# Effect of the PP1 inhibitor 1E7-03 on protein phosphatase 1 co-immunoprecipitates from cytomegalovirus-infected human foreskin fibroblasts at 96 hours

1E7-03 is a small molecule that targets protein phosphatase 1 outside its catalytic site, interfering with how PP1 engages partner proteins, and it has been explored as an antiviral. Human foreskin fibroblasts were pretreated with 20 µM 1E7-03 for one hour or left untreated, then infected with human cytomegalovirus strain AD169. PP1 complexes were immunoprecipitated 96 hours after infection.

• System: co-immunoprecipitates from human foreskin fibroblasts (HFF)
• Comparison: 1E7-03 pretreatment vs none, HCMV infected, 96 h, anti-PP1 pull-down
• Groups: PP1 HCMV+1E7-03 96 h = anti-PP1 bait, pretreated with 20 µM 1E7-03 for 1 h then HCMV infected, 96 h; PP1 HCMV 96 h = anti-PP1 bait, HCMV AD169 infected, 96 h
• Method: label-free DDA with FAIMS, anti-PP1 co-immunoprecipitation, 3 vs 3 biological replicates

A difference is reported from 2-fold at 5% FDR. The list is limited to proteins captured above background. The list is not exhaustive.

Of 359 proteins compared, none was higher and 1 lower in “PP1 HCMV+1E7-03 96 h” than in “PP1 HCMV 96 h”.

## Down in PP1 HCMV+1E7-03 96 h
PPP1R9B: 2.2×.

Neurabin-2 (PPP1R9B), an actin-associated PP1 targeting subunit, decreased after pretreatment.